**rpl23a – Large ribosomal subunit protein uL23, Danio rerio**

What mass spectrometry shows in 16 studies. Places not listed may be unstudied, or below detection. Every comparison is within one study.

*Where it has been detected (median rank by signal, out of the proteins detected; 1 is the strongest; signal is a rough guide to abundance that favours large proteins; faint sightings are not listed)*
- endothelial cells — #70 of 2000 (1 study)
- larval trunk — #190 of 5700 (1 study)
- embryo — #120 of 1500 (3 studies, 100 to 300)
- liver — #240 of 3000 (2 studies, 140 to 340)
- larva — #330 of 3700 (2 studies, 210 to 450)
- ventricle — #540 of 5000 (1 study)
- sperm — #560 of 4700 (1 study)
- atrium — #610 of 5300 (1 study)
- gut — #220 of 480 (1 study)
- testis — #370 of 1100 (1 study)
- eye — #650 of 2700 (1 study)
- telencephalon — #360 of 700 (1 study)
- PAC2 cells — #1900 of 6400 (1 study)

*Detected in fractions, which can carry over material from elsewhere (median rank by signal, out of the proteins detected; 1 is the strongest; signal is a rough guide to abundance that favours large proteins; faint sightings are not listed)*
- lens, cortex — #300 of 1600 (1 study)
- lens, nucleus — #390 of 1500 (1 study)